Chlorocebus sabaeus A0A0D9SD09 (Histone H4)

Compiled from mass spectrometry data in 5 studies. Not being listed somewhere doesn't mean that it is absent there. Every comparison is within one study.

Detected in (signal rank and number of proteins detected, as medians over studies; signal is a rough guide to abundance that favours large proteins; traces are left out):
* COS-7 cells; no. 7 of 7900 (1 study)
* Vero E6 cells (Chlorocebus sabaeus with Severe acute respiratory syndrome coronavirus 2); no. 140 of 4300 (4 studies, 3 to 570)
* Vero E6 cells; no. 660 of 5100 (2 studies, 600 to 720)